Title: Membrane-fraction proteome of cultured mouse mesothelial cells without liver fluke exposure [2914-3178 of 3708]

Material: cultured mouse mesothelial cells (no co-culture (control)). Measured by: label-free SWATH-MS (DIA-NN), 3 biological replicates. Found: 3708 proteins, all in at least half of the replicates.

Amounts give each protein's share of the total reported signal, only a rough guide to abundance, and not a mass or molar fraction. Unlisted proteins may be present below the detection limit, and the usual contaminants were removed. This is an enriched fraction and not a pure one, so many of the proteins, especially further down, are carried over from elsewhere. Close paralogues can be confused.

Tln2 [Q71LX4]: 19 ppm; Med1 [Q925J9]: 19 ppm; Ash2l [Q91X20]: 19 ppm; Ints7 [Q7TQK1]: 19 ppm; Scfd2 [Q8BTY8]: 19 ppm; Tmed3 [Q78IS1]: 19 ppm; Osbpl11 [Q8CI95]: 19 ppm; Ptcd1 [Q8C2E4]: 19 ppm; Dmac2l [Q9CRA7]: 19 ppm; Timm17a [Q9Z0V8]: 19 ppm; Itga6 [Q61739]: 19 ppm; Pbdc1 [Q9D0B6]: 19 ppm; B3glct [Q8BHT6]: 19 ppm; Acad8 [Q9D7B6]: 19 ppm; Cbl [P22682]: 19 ppm; Polr1e [Q8K202]: 19 ppm; Usp9x [P70398]: 19 ppm.
Mob1b/Mob1a [Q8BPB0]: 19 ppm; Gtf2b [P62915]: 19 ppm; Cope [O89079]: 19 ppm; Ern1 [Q9EQY0]: 19 ppm; Tcof1 [O08784]: 19 ppm; Wls [Q6DID7]: 19 ppm; Acat2 [Q8CAY6]: 19 ppm; Gstm1 [P10649]: 19 ppm; Snx30 [Q8CE50]: 19 ppm; Ints1 [Q6P4S8]: 19 ppm; Thbd [P15306]: 19 ppm; Prorp [Q8JZY4]: 19 ppm; Cdc42bpb [Q7TT50]: 19 ppm; Pigp [Q9JHG1]: 19 ppm; Letmd1 [Q924L1]: 19 ppm; Bin1 [O08539]: 19 ppm; Stk10 [O55098]: 19 ppm.
Abcb8 [Q9CXJ4]: 19 ppm; Arhgef1 [Q61210]: 19 ppm; Rbmx2 [Q8R0F5]: 19 ppm; Foxred1 [Q3TQB2]: 19 ppm; Slc38a2 [Q8CFE6]: 19 ppm; Rbpms [Q9WVB0]: 19 ppm; Usp14 [Q9JMA1]: 19 ppm; Lpl [P11152]: 19 ppm; Dnajc16 [Q80TN4]: 19 ppm; transcript=maker-scaffold10x_1237_pilon-snap-gene-0.3-mRNA-1 [maker-scaffold10x_1237_pilon-snap-gene-0]: 19 ppm; Ap1s1 [P61967]: 19 ppm; Sbf1 [Q6ZPE2]: 19 ppm; transcript=maker-scaffold10x_259_pilon-augustus-gene-0.139-mRNA-1 [maker-scaffold10x_259_pilon-augustus-gen]: 19 ppm; Endog [O08600]: 19 ppm; Eif2b3 [B1AUN2]: 19 ppm; Cdc123 [Q8CII2]: 19 ppm; Grb2 [Q60631]: 19 ppm.
Sipa1l1 [Q8C0T5]: 19 ppm; Rcor1 [Q8CFE3]: 19 ppm; Abcf3 [Q8K268]: 18 ppm; Cops8 [Q8VBV7]: 18 ppm; Fkbp15 [Q6P9Q6]: 18 ppm; Chpf [Q6IQX7]: 18 ppm; Trir [Q9D735]: 18 ppm; Hcfc2 [Q9D968]: 18 ppm; Thumpd1 [Q99J36]: 18 ppm; Tmbim6 [Q9D2C7]: 18 ppm; Ube2k [P61087]: 18 ppm; Nap1l4 [Q78ZA7]: 18 ppm; Higd1a [Q9JLR9]: 18 ppm; Eno3 [P21550]: 18 ppm; Usp15 [Q8R5H1]: 18 ppm; Ndufc2 [Q9CQ54]: 18 ppm; Drg2 [Q9QXB9]: 18 ppm.
Pgls [Q9CQ60]: 18 ppm; Ptprz1 [B9EKR1]: 18 ppm; H2-T23 [P06339]: 18 ppm; Folh1 [O35409]: 18 ppm; Foxk2 [Q3UCQ1]: 18 ppm; Agfg1 [Q8K2K6]: 18 ppm; Nudt8 [Q9CR24]: 18 ppm; Cdyl [Q9WTK2]: 18 ppm; Gtf3c5 [Q8R2T8]: 18 ppm; Atrx [Q61687]: 18 ppm; Brd8 [Q8R3B7]: 18 ppm; Vps13a [Q5H8C4]: 18 ppm; Mtnd1 [P03888]: 18 ppm; Slc35a1 [Q61420]: 18 ppm; Irf2bp2 [E9Q1P8]: 18 ppm; Armcx3 [Q8BHS6]: 18 ppm; Fbxw11 [Q5SRY7]: 18 ppm.
Tapt1 [Q4VBD2]: 18 ppm; Slc17a5 [Q8BN82]: 18 ppm; Ripk1 [Q60855]: 18 ppm; Lrrfip1 [Q3UZ39]: 18 ppm; Pik3c3 [Q6PF93]: 18 ppm; Dnajc15 [Q78YY6]: 18 ppm; Atp6v0a2 [P15920]: 18 ppm; Spart [Q8R1X6]: 18 ppm; Pigk [Q9CXY9]: 18 ppm; Eml4 [Q3UMY5]: 18 ppm; Csnk1g1 [Q8BTH8]: 18 ppm; Prim1 [P20664]: 18 ppm; Rfc2 [Q9WUK4]: 18 ppm; Arpp19 [P56212]: 18 ppm; Zfpl1 [Q9DB43]: 18 ppm; transcript=maker-scaffold10x_172_pilon-snap-gene-0.73-mRNA-1 [maker-scaffold10x_172_pilon-snap-gene-0.]: 18 ppm; Pip4p1 [Q3TWL2]: 18 ppm.
Dnajb6 [O54946]: 18 ppm; Pomgnt2 [Q8BW41]: 18 ppm; Aamp [J3QN89]: 18 ppm; Gstm5 [P48774]: 18 ppm; Qtrt2 [B8ZXI1]: 18 ppm; Cdkal1 [Q91WE6]: 18 ppm; Acaa1a [Q921H8]: 18 ppm; Rell1 [Q8K2J7]: 18 ppm; Dhdds [Q99KU1]: 18 ppm; Abcc5 [Q9R1X5]: 18 ppm; Ndufa8 [Q9DCJ5]: 18 ppm; Smc4 [Q8CG47]: 17 ppm; Fam3a [Q9D8T0]: 17 ppm; Ppil3 [Q9D6L8]: 17 ppm; Ccdc124 [Q9D8X2]: 17 ppm; Chd1 [P40201]: 17 ppm; transcript=augustus_masked-scaffold10x_269_pilon-processed-gene-0.22-mRNA-1 [augustus_masked-scaffold10x_269_pilon-pr]: 17 ppm.
Pfn2 [Q9JJV2]: 17 ppm; Metap1 [Q8BP48]: 17 ppm; Mcmbp [Q8R3C0]: 17 ppm; Cdk7 [Q03147]: 17 ppm; Baiap2l1 [Q9DBJ3]: 17 ppm; Kif2a [P28740]: 17 ppm; Gys1 [Q9Z1E4]: 17 ppm; Slc33a1 [Q99J27]: 17 ppm; Ndufa3 [Q9CQ91]: 17 ppm; Mmab [Q9D273]: 17 ppm; Slc14a1 [Q8VHL0]: 17 ppm; Zgpat [Q8VDM1]: 17 ppm; Ubxn7 [Q6P5G6]: 17 ppm; Pafah1b2 [Q61206]: 17 ppm; Cdk5rap1 [Q8BTW8]: 17 ppm; Pnpla8 [Q8K1N1]: 17 ppm; Tmem68 [Q9D850]: 17 ppm.
Clcn6 [O35454]: 17 ppm; Tox3/Tox4 [Q80W03]: 17 ppm; Deptor [Q570Y9]: 17 ppm; Snf8 [Q9CZ28]: 17 ppm; Cbll1 [Q9JIY2]: 17 ppm; Macf1 [Q9QXZ0]: 17 ppm; Vps41 [Q5KU39]: 17 ppm; Exoc3 [Q6KAR6]: 17 ppm; Csk [P41241]: 17 ppm; Ubfd1 [Q78JW9]: 17 ppm; Nktr [P30415]: 17 ppm; Marcks [P26645]: 17 ppm; Nol6 [Q8R5K4]: 17 ppm; Ptpn11 [P35235]: 17 ppm; Def6 [Q8C2K1]: 17 ppm; Osbp [Q3B7Z2]: 17 ppm; Wdr26 [Q8C6G8]: 17 ppm.
Xpot [Q9CRT8]: 17 ppm; Yap1 [P46938]: 17 ppm; Anxa4 [P97429]: 16 ppm; Ddx50 [Q99MJ9]: 16 ppm; Cnrip1 [Q5M8N0]: 16 ppm; Uba6 [Q8C7R4]: 16 ppm; Glo1 [Q9CPU0]: 16 ppm; Mtpn [P62774]: 16 ppm; Snx9 [Q91VH2]: 16 ppm; Tubgcp2 [Q921G8]: 16 ppm; Metap2 [O08663]: 16 ppm; Ubr5 [Q80TP3]: 16 ppm; Vasn [Q9CZT5]: 16 ppm; Atp11b [Q6DFW5]: 16 ppm; Reep4 [Q8K072]: 16 ppm; Polr2g [P62488]: 16 ppm; Ube3c [Q80U95]: 16 ppm.
Dlgap5 [Q8K4R9]: 16 ppm; Shcbp1 [Q9Z179]: 16 ppm; Stat3 [P42227]: 16 ppm; transcript=maker-scaffold10x_340_pilon-snap-gene-0.36-mRNA-1 [maker-scaffold10x_340_pilon-snap-gene-0.]: 16 ppm; Scap [Q6GQT6]: 16 ppm; Slc20a1 [Q61609]: 16 ppm; Camk2g [Q923T9]: 16 ppm; Clasp2 [Q8BRT1]: 16 ppm; Psmf1 [Q8BHL8]: 16 ppm; Hyi [Q8R1F5]: 16 ppm; Sirt5 [Q8K2C6]: 16 ppm; Cpsf4 [Q8BQZ5]: 16 ppm; Tor2a [Q8R1J9]: 16 ppm; Ncapg [E9PWG6]: 16 ppm; Pkn2 [Q8BWW9]: 16 ppm; Aurka [P97477]: 16 ppm; Rab13 [Q9DD03]: 16 ppm.
Trmt112 [Q9DCG9]: 16 ppm; Ckap5 [A2AGT5]: 16 ppm; Mical2 [Q8BML1]: 16 ppm; Lmf2 [Q8C3X8]: 16 ppm; Clk3 [O35492]: 16 ppm; Kif22 [Q3V300]: 16 ppm; Gss [P51855]: 16 ppm; Wnk1 [P83741]: 16 ppm; Lamtor3 [O88653]: 16 ppm; Mov10 [P23249]: 16 ppm; Tns3 [Q5SSZ5]: 16 ppm; Lrrc40 [Q9CRC8]: 16 ppm; Plk1 [Q07832]: 16 ppm; Nrdc [Q8BHG1]: 16 ppm; Lrrc8c [Q8R502]: 16 ppm; Tsr1 [Q5SWD9]: 16 ppm; Slc1a3 [P56564]: 16 ppm.
Ctnna1 [P26231]: 16 ppm; Pik3r4 [Q8VD65]: 16 ppm; Ankrd17 [Q99NH0]: 16 ppm; Cyp2j6 [O54750]: 16 ppm; Ormdl1 [Q921I0]: 16 ppm; Mto1 [Q923Z3]: 15 ppm; Med6 [Q921D4]: 15 ppm; Hebp1 [Q9R257]: 15 ppm; Tcea1 [P10711]: 15 ppm; Top3b [Q9Z321]: 15 ppm; Ppm1a [P49443]: 15 ppm; Lrrc47 [Q505F5]: 15 ppm; Gtpbp1 [O08582]: 15 ppm; Dcaf1 [Q80TR8]: 15 ppm; Hsdl1 [Q8BTX9]: 15 ppm; Ap1s2 [Q3TIV9]: 15 ppm; Abca1 [P41233]: 15 ppm.
Heatr3 [Q8BQM4]: 15 ppm; Zdhhc20 [Q5Y5T1]: 15 ppm; Washc4 [Q3UMB9]: 15 ppm; Lgals3bp [Q07797]: 15 ppm; Ubap2 [Q91VX2]: 15 ppm; rp9 [P97762]: 15 ppm; Trpm7 [Q923J1]: 15 ppm; Ube2a [Q9Z255]: 15 ppm; Extl2 [Q9ES89]: 15 ppm; Slc9a1 [Q61165]: 15 ppm; Ugp2 [Q91ZJ5]: 15 ppm; transcript=snap_masked-scaffold10x_925_pilon-processed-gene-0.9-mRNA-1 [snap_masked-scaffold10x_925_pilon-proces]: 15 ppm; Phldb2 [Q8K1N2]: 15 ppm; Taok3 [Q8BYC6]: 15 ppm; Psmd9 [Q9CR00]: 15 ppm; Pradc1 [Q9D9N8]: 15 ppm; Armc8 [Q9DBR3]: 15 ppm.
Gna12 [P27600]: 15 ppm; Sod1 [P08228]: 15 ppm; Nars1 [Q8BP47]: 15 ppm; Gpatch11 [Q3UFS4]: 15 ppm; Mdc1 [Q5PSV9]: 15 ppm; Atp7a [Q64430]: 15 ppm; Nedd4l [Q8CFI0]: 15 ppm; Akap13 [E9Q394]: 15 ppm; Cdk12 [Q14AX6]: 15 ppm; Hmgcr [Q01237]: 15 ppm; Tmf1 [B9EKI3]: 15 ppm; Larp4b [Q6A0A2]: 15 ppm; Basp1 [Q91XV3]: 15 ppm; Necap1 [Q9CR95]: 15 ppm; Exoc2 [Q9D4H1]: 15 ppm; Ndufb4 [Q9CQC7]: 15 ppm; Rrm1 [P07742]: 15 ppm.
Gtf2f1 [Q3THK3]: 15 ppm; Slc25a39 [Q9D8K8]: 15 ppm; Ehbp1 [Q69ZW3]: 15 ppm; Clip1 [Q922J3]: 15 ppm; Commd2 [Q8BXC6]: 15 ppm; Prkci [Q62074]: 15 ppm; Creb1 [Q01147]: 15 ppm; Atxn2 [O70305]: 15 ppm; Gabpa [Q00422]: 15 ppm; Exoc7 [O35250]: 15 ppm.